# Apical membrane antigen AMA1 (TGGT1_255260), Toxoplasma gondii

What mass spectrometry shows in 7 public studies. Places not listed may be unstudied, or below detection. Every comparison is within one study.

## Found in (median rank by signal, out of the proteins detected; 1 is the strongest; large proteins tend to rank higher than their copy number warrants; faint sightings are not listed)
- cultured cells	no. 88 of 2600 (1 study)
- tachyzoites	no. 140 of 4400 (3 studies, 120 to 170)

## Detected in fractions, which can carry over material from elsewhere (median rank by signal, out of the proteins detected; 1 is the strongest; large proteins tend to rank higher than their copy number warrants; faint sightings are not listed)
- tachyzoites, vesicle-depleted supernatant	no. 36 of 510 (1 study)
- tachyzoites, secreted proteins	no. 50 of 610 (1 study)
- tachyzoites, cytoskeleton	no. 210 of 980 (1 study)

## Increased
- Toxoplasma gondii infection vs uninfected [cultured human cells]: quantified only in infected (n=6)